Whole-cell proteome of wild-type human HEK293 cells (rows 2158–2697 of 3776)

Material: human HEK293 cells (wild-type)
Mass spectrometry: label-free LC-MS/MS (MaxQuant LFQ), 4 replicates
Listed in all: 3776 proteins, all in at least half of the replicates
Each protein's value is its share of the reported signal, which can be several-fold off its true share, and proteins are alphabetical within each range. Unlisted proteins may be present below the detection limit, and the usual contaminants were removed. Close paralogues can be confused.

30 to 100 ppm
ACTR10 (Actin-related protein 10)
ANK3 (Ankyrin-3)
ARFGAP2 (ADP-ribosylation factor GTPase-activating protein 2)
ARL2 (ADP-ribosylation factor-like protein 2)
BAX (Apoptosis regulator BAX)
CAVIN1 (Caveolae-associated protein 1)
CWF19L1 (CWF19-like protein 1)
CZIB (CXXC motif containing zinc binding protein)
DDAH2 (Putative hydrolase DDAH2)
DOHH (Deoxyhypusine hydroxylase)
EHMT1 (Histone-lysine N-methyltransferase EHMT1)
EXOC8 (Exocyst complex component 8)
EXOSC8 (Exosome complex component RRP43)
GALK1 (Galactokinase)
GLMN (Glomulin)
GTF2F1 (General transcription factor IIF subunit 1)
GUK1 (Guanylate kinase)
HIBADH (3-hydroxyisobutyrate dehydrogenase, mitochondrial)
LYPLA2 (Acyl-protein thioesterase 2)
MARS2 (Methionine--tRNA ligase, mitochondrial)
MRPL24 (Large ribosomal subunit protein uL24m)
MRPL28 (Large ribosomal subunit protein bL28m)
MRPL47 (Large ribosomal subunit protein uL29m)
MRRF (Ribosome-recycling factor, mitochondrial)
NDUFS6 (NADH dehydrogenase [ubiquinone] iron-sulfur protein 6, mitochondrial)
NRBP1 (Nuclear receptor-binding protein)
OSBPL11 (Oxysterol-binding protein-related protein 11)
PALS2 (Protein PALS2)
PDHX (Pyruvate dehydrogenase protein X component, mitochondrial)
PFKM (ATP-dependent 6-phosphofructokinase, muscle type)
PLOD3 (Multifunctional procollagen lysine hydroxylase and glycosyltransferase LH3)
PPP1R10 (Serine/threonine-protein phosphatase 1 regulatory subunit 10)
PRCC (Proline-rich protein PRCC)
PTBP3 (Polypyrimidine tract-binding protein 3)
PTGES2 (Prostaglandin E synthase 2)
REPS1 (RalBP1-associated Eps domain-containing protein 1)
RNASET2 (Ribonuclease T2)
ROCK2 (Rho-associated protein kinase 2)
RRP8 (Ribosomal RNA-processing protein 8)
RRP9 (U3 small nucleolar RNA-interacting protein 2)
SDF4 (45 kDa calcium-binding protein)
SEC24A (Protein transport protein Sec24A)
SIN3A (Paired amphipathic helix protein Sin3a)
SSR1 (Translocon-associated protein subunit alpha)
SUPV3L1 (ATP-dependent RNA helicase SUPV3L1, mitochondrial)
TOR1AIP2 (Torsin-1A-interacting protein 2)
UBR5 (E3 ubiquitin-protein ligase UBR5)
UFM1 (Ubiquitin-fold modifier 1)

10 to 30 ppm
AAR2 (Protein AAR2 homolog)
ABCB7 (Iron-sulfur clusters transporter ABCB7, mitochondrial)
ABI1 (Abl interactor 1)
ACAA1 (3-ketoacyl-CoA thiolase, peroxisomal)
ACAD11 (Acyl-CoA dehydrogenase family member 11)
ACO1 (Cytoplasmic aconitate hydratase)
ACOX1 (Peroxisomal acyl-coenzyme A oxidase 1)
ACSL1 (Long-chain-fatty-acid--CoA ligase 1)
ACSL4 (Long-chain-fatty-acid--CoA ligase 4)
ADD2 (Beta-adducin)
ADISSP (Adipose-secreted signaling protein)
AFG2A (ATPase family gene 2 protein homolog A)
AKAP1 (A-kinase anchor protein 1, mitochondrial)
AKAP8L (A-kinase anchor protein 8-like)
ALDH16A1 (Aldehyde dehydrogenase family 16 member A1)
ALDH6A1 (Methylmalonate-semialdehyde/malonate-semialdehyde dehydrogenase [acylating], mitochondrial)
ALG5 (Dolichyl-phosphate beta-glucosyltransferase)
ALKBH5 (RNA demethylase ALKBH5)
ANAPC1 (Anaphase-promoting complex subunit 1)
ANAPC5 (Anaphase-promoting complex subunit 5)
ANLN (Anillin)
ANXA4 (Annexin A4)
APIP (Methylthioribulose-1-phosphate dehydratase)
APOO (MICOS complex subunit MIC26)
ARFIP1 (Arfaptin-1)
ARGLU1 (Arginine and glutamate-rich protein 1)
ARHGEF7 (Rho guanine nucleotide exchange factor 7)
ARID1A (AT-rich interactive domain-containing protein 1A)
ARL6IP5 (PRA1 family protein 3)
ARMC1 (Armadillo repeat-containing protein 1)
ASCC2 (Activating signal cointegrator 1 complex subunit 2)
ATL2 (Atlastin-2)
ATP5F1D (ATP synthase F(1) complex subunit delta, mitochondrial)
ATP5IF1 (ATPase inhibitor, mitochondrial)
ATP6AP1 (V-type proton ATPase subunit S1)
ATP6V0C (V-type proton ATPase 16 kDa proteolipid subunit c)
ATP6V1C1 (V-type proton ATPase subunit C 1)
ATP6V1D (V-type proton ATPase subunit D)
ATRX (Transcriptional regulator ATRX)
AUP1 (Lipid droplet-regulating VLDL assembly factor AUP1)
AURKB (Aurora kinase B)
BACC1 (BPTF-associated chromatin complex component 1)
BAIAP2 (BAR/IMD domain-containing adapter protein 2)
BAIAP2L1 (BAR/IMD domain-containing adapter protein 2-like 1)
BAZ2A (Bromodomain adjacent to zinc finger domain protein 2A)
BCKDHB (2-oxoisovalerate dehydrogenase subunit beta, mitochondrial)
BCKDK (Branched-chain alpha-ketoacid dehydrogenase kinase)
BCS1L (Mitochondrial chaperone BCS1)
BPTF (Nucleosome-remodeling factor subunit BPTF)
C8orf33 (UPF0488 protein C8orf33)
C9orf78 (Splicing factor C9orf78)
CAB39 (Calcium-binding protein 39)
CAMK2D (Calcium/calmodulin-dependent protein kinase type II subunit delta)
CASK (Peripheral plasma membrane protein CASK)
CBL (E3 ubiquitin-protein ligase CBL)
CBS (Cystathionine beta-synthase)
CC2D1A (Coiled-coil and C2 domain-containing protein 1A)
CCNK (Cyclin-K)
CD276 (CD276 antigen)
CD44 (CD44 antigen)
CDC123 (Translation initiation factor eIF2 assembly protein)
CDC27 (Cell division cycle protein 27 homolog)
CDC40 (Pre-mRNA-processing factor 17)
CDH2 (Cadherin-2)
CDK11A/CDK11B (Cyclin-dependent kinase 11A)
CDK5 (Cyclin-dependent kinase 5)
CDK5RAP3 (CDK5 regulatory subunit-associated protein 3)
CDK9 (Cyclin-dependent kinase 9)
CDKN2AIP (CDKN2A-interacting protein)
CEP170 (Centrosomal protein of 170 kDa)
CHAMP1 (Chromosome alignment-maintaining phosphoprotein 1)
CHD1 (Chromodomain-helicase-DNA-binding protein 1)
CHD1L (Chromodomain-helicase-DNA-binding protein 1-like)
CHLSN (Protein cholesin)
CHMP2A (Charged multivesicular body protein 2a)
CHMP5 (Charged multivesicular body protein 5)
CIAO2B (Cytosolic iron-sulfur assembly component 2B)
CIZ1 (Cip1-interacting zinc finger protein)
CKAP2 (Cytoskeleton-associated protein 2)
CKS2 (Cyclin-dependent kinases regulatory subunit 2)
CMSS1 (Protein CMSS1)
CNOT3 (CCR4-NOT transcription complex subunit 3)
COA7 (Cytochrome c oxidase assembly factor 7)
COASY (Bifunctional coenzyme A synthase)
COMMD4 (COMM domain-containing protein 4)
COMMD8 (COMM domain-containing protein 8)
COMMD9 (COMM domain-containing protein 9)
COPS7B (COP9 signalosome complex subunit 7b)
COQ8A (Atypical kinase COQ8A, mitochondrial)
COTL1 (Coactosin-like protein)
COX6C (Cytochrome c oxidase subunit 6C)
CPD (Carboxypeptidase D)
CPS1 (Carbamoyl-phosphate synthase [ammonia], mitochondrial)
CPT2 (Carnitine O-palmitoyltransferase 2, mitochondrial)
CPVL (Probable serine carboxypeptidase CPVL)
CREBBP (CREB-binding protein)
CRK (Adapter molecule crk)
CSRP1 (Cysteine and glycine-rich protein 1)
CSRP2 (Cysteine and glycine-rich protein 2)
CTR9 (RNA polymerase-associated protein CTR9 homolog)
CTSA (Lysosomal protective protein)
CUL5 (Cullin-5)
DCP1A (mRNA-decapping enzyme 1A)
DCPS (m7GpppX diphosphatase)
DCTN3 (Dynactin subunit 3)
DCTN4 (Dynactin subunit 4)
DCTN6 (Dynactin subunit 6)
DDX10 (Probable ATP-dependent RNA helicase DDX10)
DERA (Deoxyribose-phosphate aldolase)
DHRS4/DHRS4L1 (Dehydrogenase/reductase SDR family member 4)
DHRS7 (Dehydrogenase/reductase SDR family member 7)
DHX38 (Pre-mRNA-splicing factor ATP-dependent RNA helicase PRP16)
DHX8 (ATP-dependent RNA helicase DHX8)
DIABLO (Diablo IAP-binding mitochondrial protein)
DIP2B (Disco-interacting protein 2 homolog B)
DLG1 (Disks large homolog 1)
DLGAP5 (Disks large-associated protein 5)
DNAJC13 (DnaJ homolog subfamily C member 13)
DNAJC19 (Mitochondrial import inner membrane translocase subunit TIM14)
DNASE2 (Deoxyribonuclease-2-alpha)
DNPEP (Aspartyl aminopeptidase)
DSC2 (Desmocollin-2)
DYNC1LI2 (Cytoplasmic dynein 1 light intermediate chain 2)
DYNLL2 (Dynein light chain 2, cytoplasmic)
EBP (3-beta-hydroxysteroid-Delta(8),Delta(7)-isomerase)
ECD (Protein ecdysoneless homolog)
EED (Polycomb protein EED)
EFL1 (Elongation factor-like GTPase 1)
EHD4 (EH domain-containing protein 4)
EIF1B (Eukaryotic translation initiation factor 1b)
EIF2B5 (Translation initiation factor eIF2B subunit epsilon)
EIF4G3 (Eukaryotic translation initiation factor 4 gamma 3)
ELOVL1 (Very long chain fatty acid elongase 1)
EMC7 (Endoplasmic reticulum membrane protein complex subunit 7)
EPB41 (Protein 4.1)
EPS15 (Epidermal growth factor receptor substrate 15)
ERGIC1 (Endoplasmic reticulum-Golgi intermediate compartment protein 1)
ERLIN1 (Erlin-1)
ERMP1 (Endoplasmic reticulum metallopeptidase 1)
ESF1 (ESF1 homolog)
EXOC1 (Exocyst complex component 1)
EXOC5 (Exocyst complex component 5)
EXOSC9 (Exosome complex component RRP45)
FAHD1 (Oxaloacetate tautomerase FAHD1, mitochondrial)
FAM136A (Protein FAM136A)
FAM162A (Protein FAM162A)
FAM91A1 (Protein FAM91A1)
FANCD2 (Fanconi anemia group D2 protein)
FASTKD2 (FAST kinase domain-containing protein 2, mitochondrial)
FOXK1 (Forkhead box protein K1)
FTO (Alpha-ketoglutarate-dependent dioxygenase FTO)
GALNT2 (Polypeptide N-acetylgalactosaminyltransferase 2)
GALNT7 (N-acetylgalactosaminyltransferase 7)
GBA1 (Lysosomal acid glucosylceramidase)
GBE1 (1,4-alpha-glucan-branching enzyme)
GCDH (Glutaryl-CoA dehydrogenase, mitochondrial)
GCLC (Glutamate--cysteine ligase catalytic subunit)
GGCT (Gamma-glutamylcyclotransferase)
GHITM (Growth hormone-inducible transmembrane protein)
GINS3 (DNA replication complex GINS protein PSF3)
GINS4 (DNA replication complex GINS protein SLD5)
GLA (Alpha-galactosidase A)
GLB1 (Beta-galactosidase)
GNB4 (Guanine nucleotide-binding protein subunit beta-4)
GNPNAT1 (Glucosamine 6-phosphate N-acetyltransferase)
GOLIM4 (Golgi integral membrane protein 4)
GOLPH3 (Golgi phosphoprotein 3)
GOLT1B (Vesicle transport protein GOT1B)
GPT2 (Alanine aminotransferase 2)
GSK3B (Glycogen synthase kinase-3 beta)
GSTK1 (Glutathione S-transferase kappa 1)
GTF2B (Transcription initiation factor IIB)
GTF3C2 (General transcription factor 3C polypeptide 2)
GYG1 (Glycogenin-1)
HACL1 (2-hydroxyacyl-CoA lyase 1)
HEATR3 (HEAT repeat-containing protein 3)
HEBP1 (Heme-binding protein 1)
HGS (Hepatocyte growth factor-regulated tyrosine kinase substrate)
HIBCH (3-hydroxyisobutyryl-CoA hydrolase, mitochondrial)
HK2 (Hexokinase-2)
HMBS (Porphobilinogen deaminase)
HPF1 (Histone PARylation factor 1)
HSPA14 (Heat shock 70 kDa protein 14)
HTATSF1 (17S U2 SnRNP complex component HTATSF1)
HTRA2 (Serine protease HTRA2, mitochondrial)
IDI1 (Isopentenyl-diphosphate Delta-isomerase 1)
IFIT5 (Interferon-induced protein with tetratricopeptide repeats 5)
IGBP1 (Immunoglobulin-binding protein 1)
IKBIP (Inhibitor of nuclear factor kappa-B kinase-interacting protein)
INCENP (Inner centromere protein)
INTS7 (Integrator complex subunit 7)
IPO11 (Importin-11)
IPO8 (Importin-8)
IST1 (IST1 homolog)
ITGAV (Integrin alpha-V)
IWS1 (Protein IWS1 homolog)
KAT7 (Histone acetyltransferase KAT7)
KCTD5 (BTB/POZ domain-containing protein KCTD5)
KDM2A (Lysine-specific demethylase 2A)
KGD4 (Alpha-ketoglutarate dehydrogenase component 4)
KIF1A (Kinesin-like protein KIF1A)
KIF22 (Kinesin-like protein KIF22)
KIF4A (Chromosome-associated kinesin KIF4A)
KIFC1 (Kinesin-like protein KIFC1)
LAMP2 (Lysosome-associated membrane glycoprotein 2)
LARS2 (Leucine--tRNA ligase, mitochondrial)
LCMT1 (Leucine carboxyl methyltransferase 1)
LGALS1 (Galectin-1)
LGALS3BP (Galectin-3-binding protein)
LLGL1 (Lethal(2) giant larvae protein homolog 1)
LLPH (Protein LLP homolog)
LRRFIP1 (Leucine-rich repeat flightless-interacting protein 1)
LSM1 (U6 snRNA-associated Sm-like protein LSm1)
LSM12 (Protein LSM12)
LSM14A (Protein LSM14 homolog A)
M6PR (Cation-dependent mannose-6-phosphate receptor)
MAGT1 (Dolichyl-diphosphooligosaccharide--protein glycosyltransferase subunit MAGT1)
MAN2B1 (Lysosomal alpha-mannosidase)
MAP4K4 (Mitogen-activated protein kinase kinase kinase kinase 4)
MAPK14 (Mitogen-activated protein kinase 14)
MAPRE2 (Microtubule-associated protein RP/EB family member 2)
MAVS (Mitochondrial antiviral-signaling protein)
MBNL1 (Muscleblind-like protein 1)
MCU (Calcium uniporter protein, mitochondrial)
MED1 (Mediator of RNA polymerase II transcription subunit 1)
MED24 (Mediator of RNA polymerase II transcription subunit 24)
MGME1 (Mitochondrial genome maintenance exonuclease 1)
MGMT (Methylated-DNA--protein-cysteine methyltransferase)
MIA3 (Transport and Golgi organization protein 1 homolog)
MINPP1 (Multiple inositol polyphosphate phosphatase 1)
MIX23 (Protein MIX23)
MLF2 (Myeloid leukemia factor 2)
MMUT (Methylmalonyl-CoA mutase, mitochondrial)
MOCS3 (Adenylyltransferase and sulfurtransferase MOCS3)
MPHOSPH8 (M-phase phosphoprotein 8)
MRI1 (Methylthioribose-1-phosphate isomerase)
MRPL17 (Large ribosomal subunit protein bL17m)
MRPL19 (Large ribosomal subunit protein bL19m)
MRPL2 (Large ribosomal subunit protein uL2m)
MRPL20 (Large ribosomal subunit protein bL20m)
MRPL38 (Large ribosomal subunit protein mL38)
MRPL40 (Large ribosomal subunit protein mL40)
MRPL41 (Large ribosomal subunit protein mL41)
MRPL43 (Large ribosomal subunit protein mL43)
MRPL46 (Large ribosomal subunit protein mL46)
MRPL48 (Large ribosomal subunit protein mL48)
MRPL55 (Large ribosomal subunit protein mL55)
MRPL9 (Large ribosomal subunit protein bL9m)
MRPS12 (Small ribosomal subunit protein uS12m)
MRPS16 (Small ribosomal subunit protein bS16m)
MRPS25 (Small ribosomal subunit protein mS25)
MRPS30 (Large ribosomal subunit protein mL65)
MRPS31 (Small ribosomal subunit protein mS31)
MRPS5 (Small ribosomal subunit protein uS5m)
MRPS7 (Small ribosomal subunit protein uS7m)
MT-CO1 (Cytochrome c oxidase subunit 1)
MTMR1 (Phosphatidylinositol-3-phosphate phosphatase MTMR1)
MYO1C (Unconventional myosin-Ic)
NAF1 (H/ACA ribonucleoprotein complex non-core subunit NAF1)
NBN (Nibrin)
NCBP3 (Nuclear cap-binding protein subunit 3)
NCOR1 (Nuclear receptor corepressor 1)
NDC1 (Nucleoporin NDC1)
NDUFA12 (NADH dehydrogenase [ubiquinone] 1 alpha subcomplex subunit 12)
NDUFA7 (NADH dehydrogenase [ubiquinone] 1 alpha subcomplex subunit 7)
NDUFAF3 (NADH dehydrogenase [ubiquinone] 1 alpha subcomplex assembly factor 3)
NDUFS7 (NADH dehydrogenase [ubiquinone] iron-sulfur protein 7, mitochondrial)
NEFL (Neurofilament light polypeptide)
NELFA (Negative elongation factor A)
NENF (Neudesin)
NGDN (Neuroguidin)
NIBAN2 (Protein Niban 2)
NIF3L1 (NIF3-like protein 1)
NIPSNAP2 (Protein NipSnap homolog 2)
NOA1 (Nitric oxide-associated protein 1)
NSD2 (Histone-lysine N-methyltransferase NSD2)
NTMT1 (N-terminal Xaa-Pro-Lys N-methyltransferase 1)
NUBP1 (Cytosolic Fe-S cluster assembly factor NUBP1)
NUDCD2 (NudC domain-containing protein 2)
NUDT10 (Diphosphoinositol polyphosphate phosphohydrolase 3-alpha)
OGFR (Opioid growth factor receptor)
OSBPL1A (Oxysterol-binding protein-related protein 1)
OSBPL8 (Oxysterol-binding protein-related protein 8)
OSBPL9 (Oxysterol-binding protein-related protein 9)
OXA1L (Mitochondrial inner membrane protein OXA1L)
PAK1 (Serine/threonine-protein kinase PAK 1)
PALLD (Palladin)
PARG (Poly(ADP-ribose) glycohydrolase)
PAWR (PRKC apoptosis WT1 regulator protein)
PBK (Lymphokine-activated killer T-cell-originated protein kinase)
PDCD10 (Programmed cell death protein 10)
PDLIM7 (PDZ and LIM domain protein 7)
PEA15 (Astrocytic phosphoprotein PEA-15)
PELO (Protein pelota homolog)
PEX14 (Peroxisomal membrane protein PEX14)
PFDN4 (Prefoldin subunit 4)
PHF2 (Lysine-specific demethylase PHF2)
PI4K2A (Phosphatidylinositol 4-kinase type 2-alpha)
PIGK (GPI-anchor transamidase)
PIGS (GPI-anchor transamidase component PIGS)
PIGT (GPI-anchor transamidase component PIGT)
PIK3R4 (Phosphoinositide 3-kinase regulatory subunit 4)
PKP2 (Plakophilin-2)
PLOD2 (Procollagen-lysine,2-oxoglutarate 5-dioxygenase 2)
PLP2 (Proteolipid protein 2)
PMVK (Phosphomevalonate kinase)
PNPO (Pyridoxine-5'-phosphate oxidase)
POLD2 (DNA polymerase delta subunit 2)
POLR1E (DNA-directed RNA polymerase I subunit RPA49)
POLR2F (DNA-directed RNA polymerases I, II, and III subunit RPABC2)
POLR2G (DNA-directed RNA polymerase II subunit RPB7)
POLR2I (DNA-directed RNA polymerase II subunit RPB9)
POLR2J/POLR2J3/POLR2J2 (DNA-directed RNA polymerase II subunit RPB11-a)
POLR2L (DNA-directed RNA polymerases I, II, and III subunit RPABC5)
POLR3B (DNA-directed RNA polymerase III subunit RPC2)
POLR3E (DNA-directed RNA polymerase III subunit RPC5)
POM121C/POM121 (Nuclear envelope pore membrane protein POM 121C)
POMK (Protein O-mannose kinase)
PON2 (Serum paraoxonase/arylesterase 2)
PPIL3 (Peptidyl-prolyl cis-trans isomerase-like 3)
PPM1F (Protein phosphatase 1F)
PPP1R2/PPP1R2B (Protein phosphatase inhibitor 2)
PPP2R1B (Serine/threonine-protein phosphatase 2A 65 kDa regulatory subunit A beta isoform)
PPP4C (Serine/threonine-protein phosphatase 4 catalytic subunit)
PPP6R1 (Serine/threonine-protein phosphatase 6 regulatory subunit 1)
PPP6R3 (Serine/threonine-protein phosphatase 6 regulatory subunit 3)
PRAF2 (PRA1 family protein 2)
PREPL (Prolyl endopeptidase-like)
PRKAA1 (5'-AMP-activated protein kinase catalytic subunit alpha-1)
PRMT3 (Protein arginine N-methyltransferase 3)
PRPF38B (Pre-mRNA-splicing factor 38B)
PRPS2 (Ribose-phosphate pyrophosphokinase 2)
PRPSAP1 (Phosphoribosyl pyrophosphate synthase-associated protein 1)
PRRC1 (Protein PRRC1)
PSME3IP1 (PSME3-interacting protein)
PSMG2 (Proteasome assembly chaperone 2)
PSPH (Phosphoserine phosphatase)
PTBP2 (Polypyrimidine tract-binding protein 2)
PTK7 (Inactive tyrosine-protein kinase 7)
PTPA (Serine/threonine-protein phosphatase 2A activator)
PTPRF (Receptor-type tyrosine-protein phosphatase F)
PUS1 (Pseudouridylate synthase 1 homolog)
PUS7 (Pseudouridylate synthase 7 homolog)
PVR (Poliovirus receptor)
QRICH1 (Transcriptional regulator QRICH1)
QTRT1 (Queuine tRNA-ribosyltransferase catalytic subunit 1)
QTRT2 (Queuine tRNA-ribosyltransferase accessory subunit 2)
RAB13 (Ras-related protein Rab-13)
RAB18 (Ras-related protein Rab-18)
RAB35 (Ras-related protein Rab-35)
RAB5B (Ras-related protein Rab-5B)
RAB8A (Ras-related protein Rab-8A)
RAI14 (Ankycorbin)
RAP1GDS1 (Rap1 GTPase-GDP dissociation stimulator 1)
RBBP5 (Retinoblastoma-binding protein 5)
RBBP6 (E3 ubiquitin-protein ligase RBBP6)
RBM19 (Probable RNA-binding protein 19)
RBM42 (RNA-binding protein 42)
RBPJ (Recombining binding protein suppressor of hairless)
RDH11 (Retinol dehydrogenase 11)
RELA (Transcription factor p65)
RIC8A (Chaperone Ric-8A)
RICTOR (Rapamycin-insensitive companion of mTOR)
RIMOC1 (RAB7A-interacting MON1-CCZ1 complex subunit 1)
RIOK2 (Serine/threonine-protein kinase RIO2)
RNASEH2C (Ribonuclease H2 subunit C)
RNMT (mRNA cap guanine-N(7) methyltransferase)
ROMO1 (Reactive oxygen species modulator 1)
RPE (Ribulose-phosphate 3-epimerase)
RPL26L1 (Ribosomal protein uL24-like)
RPP40 (Ribonuclease P protein subunit p40)
RPS6KB1 (Ribosomal protein S6 kinase beta-1)
RRAS2 (Ras-related protein R-Ras2)
RSU1 (Ras suppressor protein 1)
S100A13 (Protein S100-A13)
SAAL1 (Protein SAAL1)
SALL2 (Sal-like protein 2)
SAMD4B (Protein Smaug homolog 2)
SAR1B (Small COPII coat GTPase SAR1B)
SBF1 (Myotubularin-related protein 5)
SCAF1 (Splicing factor, arginine/serine-rich 19)
SCD5 (Stearoyl-CoA desaturase 5)
SEC24B (Protein transport protein Sec24B)
SEC62 (Translocation protein SEC62)
SEL1L (Protein sel-1 homolog 1)
SGPL1 (Sphingosine-1-phosphate lyase 1)
SH3BGRL (Adapter SH3BGRL)
SHMT1 (Serine hydroxymethyltransferase, cytosolic)
SHPK (Sedoheptulokinase)
SHTN1 (Shootin-1)
SLC27A4 (Long-chain fatty acid transport protein 4)
SLC35A4 (SLC35A4 upstream open reading frame protein)
SLC39A14 (Metal cation symporter ZIP14)
SLC4A1AP (Kanadaptin)
SLC7A1 (High affinity cationic amino acid transporter 1)
SLC7A5 (Large neutral amino acids transporter small subunit 1)
SMAP1 (Stromal membrane-associated protein 1)
SMARCAD1 (SWI/SNF-related matrix-associated actin-dependent regulator of chromatin subfamily A containing DEAD/H box 1)
SMPD4 (Sphingomyelin phosphodiesterase 4)
SNAP29 (Synaptosomal-associated protein 29)
SNAP47 (Synaptosomal-associated protein 47)
SNX12 (Sorting nexin-12)
SNX27 (Sorting nexin-27)
SNX9 (Sorting nexin-9)
SPCS3 (Signal peptidase complex subunit 3)
SPIN1 (Spindlin-1)
SPTLC2 (Serine palmitoyltransferase 2)
SRCAP (Helicase SRCAP)
SSU72 (RNA polymerase II subunit A C-terminal domain phosphatase SSU72)
STIM1 (Stromal interaction molecule 1)
STK24 (Serine/threonine-protein kinase 24)
STRN4 (Striatin-4)
STX12 (Syntaxin-12)
SUN1 (SUN domain-containing protein 1)
SYNJ2BP (Synaptojanin-2-binding protein)
TAB1 (TGF-beta-activated kinase 1 and MAP3K7-binding protein 1)
TACC3 (Transforming acidic coiled-coil-containing protein 3)
TAF1L/TAF1 (Transcription initiation factor TFIID subunit 1-like)
TASOR (Protein TASOR)
TFIP11 (Tuftelin-interacting protein 11)
THEM6 (Protein THEM6)
THOC7 (THO complex subunit 7)
TIMM13 (Mitochondrial import inner membrane translocase subunit Tim13)
TIMM17A (Mitochondrial import inner membrane translocase subunit Tim17-A)
TKFC (Triokinase/FMN cyclase)
TM9SF2 (Transmembrane 9 superfamily member 2)
TMA7 (Translation machinery-associated protein 7)
TMCO1 (Calcium load-activated calcium channel)
TMED4 (Transmembrane emp24 domain-containing protein 4)
TMEM165 (Putative divalent cation/proton antiporter TMEM165)
TMEM205 (Transmembrane protein 205)
TMEM209 (Transmembrane protein 209)
TMEM41B (Transmembrane protein 41B)
TMTC3 (Protein O-mannosyl-transferase TMTC3)
TMX2 (Thioredoxin-related transmembrane protein 2)
TMX3 (Protein disulfide-isomerase TMX3)
TMX4 (Thioredoxin-related transmembrane protein 4)
TOPBP1 (DNA topoisomerase 2-binding protein 1)
TOR1A (Torsin-1A)
TP53BP1 (TP53-binding protein 1)
TPP1 (Tripeptidyl-peptidase 1)
TRAF2 (TNF receptor-associated factor 2)
TRAFD1 (TRAF-type zinc finger domain-containing protein 1)
TRIP6 (Thyroid receptor-interacting protein 6)
TTC4 (Tetratricopeptide repeat protein 4)
TTF2 (Transcription termination factor 2)
TTN (Titin)
TXNDC15 (Thioredoxin domain-containing protein 15)
TXNRD2 (Thioredoxin reductase 2, mitochondrial)
UBA5 (Ubiquitin-like modifier-activating enzyme 5)
UBAP2 (Ubiquitin-associated protein 2)
UBE2C (Ubiquitin-conjugating enzyme E2 C)
UBE2E1 (Ubiquitin-conjugating enzyme E2 E1)
UBE2G2 (Ubiquitin-conjugating enzyme E2 G2)
UBE2S (Ubiquitin-conjugating enzyme E2 S)
UBE2V2 (Ubiquitin-conjugating enzyme E2 variant 2)
UBE2Z (Ubiquitin-conjugating enzyme E2 Z)
UBFD1 (Ubiquitin domain-containing protein UBFD1)
UBLCP1 (Ubiquitin-like domain-containing CTD phosphatase 1)
UBR7 (Putative E3 ubiquitin-protein ligase UBR7)
UBXN4 (UBX domain-containing protein 4)
UNG (Uracil-DNA glycosylase)
UQCC2 (Ubiquinol-cytochrome c reductase complex assembly factor 2)
URB2 (Unhealthy ribosome biogenesis protein 2 homolog)
USP24 (Ubiquitin carboxyl-terminal hydrolase 24)
USP47 (Ubiquitin carboxyl-terminal hydrolase 47)
UTP11 (Probable U3 small nucleolar RNA-associated protein 11)
UTP25 (U3 small nucleolar RNA-associated protein 25 homolog)
UTP6 (U3 small nucleolar RNA-associated protein 6 homolog)
UTRN (Utrophin)
VAMP3 (Vesicle-associated membrane protein 3)
VASP (Vasodilator-stimulated phosphoprotein)
VIRMA (Protein virilizer homolog)
VPS28 (Vacuolar protein sorting-associated protein 28 homolog)
VPS45 (Vacuolar protein sorting-associated protein 45)
WASHC5 (WASH complex subunit 5)
WDR11 (WD repeat-containing protein 11)
WDR33 (pre-mRNA 3' end processing protein WDR33)
WDR6 (tRNA (34-2'-O)-methyltransferase regulator WDR6)
WDR74 (WD repeat-containing protein 74)
WRNIP1 (ATPase WRNIP1)
XPC (DNA repair protein complementing XP-C cells)
XPNPEP3 (Xaa-Pro aminopeptidase 3)
YAP1 (Transcriptional coactivator YAP1)
YKT6 (Synaptobrevin homolog YKT6)
YTHDC2 (3'-5' RNA helicase YTHDC2)
YY1/YY2 (Transcriptional repressor protein YY1)
ZC3HC1 (Zinc finger C3HC-type protein 1)
ZMYM3 (Zinc finger MYM-type protein 3)
ZMYM4 (Zinc finger MYM-type protein 4)
ZNF598 (E3 ubiquitin-protein ligase ZNF598)
ZNF622 (Cytoplasmic 60S subunit biogenesis factor ZNF622)